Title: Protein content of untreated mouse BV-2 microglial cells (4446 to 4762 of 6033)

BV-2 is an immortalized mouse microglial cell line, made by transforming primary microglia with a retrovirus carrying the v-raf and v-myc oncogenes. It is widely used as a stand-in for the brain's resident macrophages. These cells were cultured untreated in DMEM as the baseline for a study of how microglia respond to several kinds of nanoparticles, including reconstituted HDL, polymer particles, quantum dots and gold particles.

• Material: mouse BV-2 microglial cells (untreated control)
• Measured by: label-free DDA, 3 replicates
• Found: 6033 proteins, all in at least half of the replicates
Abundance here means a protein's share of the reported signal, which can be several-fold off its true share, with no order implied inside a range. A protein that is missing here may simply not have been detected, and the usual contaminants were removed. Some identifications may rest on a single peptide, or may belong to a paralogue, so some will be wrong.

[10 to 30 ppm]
• 2310022A10Rik
• 8030462N17Rik
• 9930111J21Rik1
• Aak1
• Aar2
• Abcb11
• Abcc4
• Abhd14a
• Abraxas1
• Acad11
• Acox3
• Adam15
• Adarb1
• Adck1
• Agap3
• Akt1s1
• Aldh3a2
• Aldh6a1
• Aldh7a1
• Alg2
• Amfr
• Anapc10
• Anapc4
• Ankzf1
• Arap1
• Arfip2
• Arhgap11a
• Arhgap26
• Arid1b
• Arl11
• Armc8
• Armt1
• Asf1b
• Atad2b
• Atg101
• Atg13
• Atm
• Atp6v0a2
• Atr
• B3galt6
• B4galt7
• Bag4
• Bak1
• Bckdk
• Bcorl1
• Bcs1l
• Bloc1s4
• Bphl
• Brcc3
• Brms1l
• C2cd3
• Ca13
• Camk1d
• Capn1
• Capn5
• Capns1
• Cbr4
• Cc2d1a
• Ccdc127
• Ccdc88c
• Cd99
• Cdkn2a
• Celf2
• Chka
• Cirbp
• Clk3
• Cnot6l
• Coa6
• Coa8
• Cpeb4
• Crot
• Crtc2
• Cttnbp2nl
• Custos
• Cyp27a1
• Cyth2
• Daglb
• Dars2
• Dcaf1
• Dcaf15
• Ddx43
• Ddx55
• Decr2
• Dennd4a
• Dhps
• Dhrsx
• Dmap1
• Dock1
• Dph5
• DSCC1
• Dtnbp1
• Eif4enif1
• Ep300
• Erbin
• Ercc3
• Ergic2
• Espl1
• Ext2
• F7
• Fam234a
• Fbxl15
• Fbxo30
• Fbxo6
• Fech
• Fndc3a
• Fndc3b
• Foxp1
• Foxp4
• Gab2
• Gale
• Gbp7
• Gcdh
• Gk5
• Gm2a
• Gm340
• Gnb1l
• Golga4
• Gtf2h1
• Gtf3c1
• Gtf3c2
• Haus1
• Haus4
• Hbs1l
• Hnrnph3
• Hook3
• Hscb
• Hsd17b7
• Hvcn1
• Il16
• Inpp5a
• Ints12
• IntS13
• Ints14
• Ints9
• Irf2bp1
• Irf8
• Jund
• Kbtbd2
• Kctd10
• Kdm2a
• Kdm3b
• Kif13b
• Klhl22
• Klhl9
• Kras
• Kti12
• L2hgdh
• Lamtor1
• Lancl2
• Limd1
• Lmo2
• Lonp2
• Lrch4
• Lrrc8a
• Lsm1
• Lsm14b
• Madd
• Maea
• Maged1
• Map4k4
• Med15
• Med19
• Med6
• Mef2d
• Mff
• Mios
• Mitf
• Mllt1
• Mmtag2
• Mnt
• Mrpl10
• Mtmr2
• Mtpap
• Mtr
• Myh10
• Nab1
• Naxd
• Ncaph2
• Ncoa3
• Ndc80
• Ndufa1
• Ndufaf3
• Nfatc2
• Nfix
• Nhsl3
• Nipsnap3b
• Nit1
• Nopchap1
• Nrde2
• Nsmce3
• Ntan1
• Nudt4
• Opa3
• Orc1
• Orc4
• Ormdl2
• Osbpl2
• Oxr1
• Pank4
• Parg
• Pctp
• Pde6d
• Pex16
• Pgpep1
• Phf11
• Phf8
• Pi4kb
• Pik3r4
• Pikfyve
• Pimreg
• Pinx1
• Pip4p2
• Plcl2
• Pld3
• Plekhb2
• Polr3g
• Polr3h
• Pop4
• Pou2f1
• Prag1
• Prkch
• Prorp
• Psd4
• Ptgr3
• Ptpre
• Pts
• Pttg1
• Pygo2
• Protein C19orf12 homolog (Q8WUR0)
• Ashwin (Q922M7)
• Qpctl
• Qsox2
• R3hcc1l
• Rapgef1
• Rasgrp3
• Rbmx
• Retreg2
• Retreg3
• Rfx1
• Rgs19
• Ripor1
• RO60
• Rp2
• Rpusd2
• Rpusd4
• Rufy3
• Sdf4
• Serinc3
• Serpinb8
• Sik3
• Sipa1
• Ska3
• Slbp
• Slc11a1
• Slc16a10
• Slc25a16
• Slc25a30
• Slc25a40
• Slc38a7
• Slc4a2
• Slc5a3
• Slc5a6
• Slc7a1
• Smad4
• Smyd2
• Snap47
• Snrnp27
• Sntb2
• Snx30
• Snx4
• Sp3
• Spag9
• Spast
• Spry4
• Srgap2
• Srp19
• Steep1
• Sts
• Stxbp5
• Tada1
• Taf2
• Tanc2
• Tax1bp1
• Tbc1d10a
• Tent4b
• Timm17b
• Tmem115
• Tmem192
• Tp53bp1
• Trappc13
• Trip4
• Tspan31/Tspan13
• Ttc4
• Tvp23b
• Ubac1
• Ube2b
• Ube2f
• Ube3c
• Ubiad1
• Ubxn6
• Uqcc5
• Ush1c
• Usp25
• Usp28
• Usp3
• Usp34
• Usp36
• Usp8
• Utrn
• Uxs1
• Vps39
• Xdh
• Xxylt1
• Yipf5
• Zdhhc13
• Zfp346
• Zng1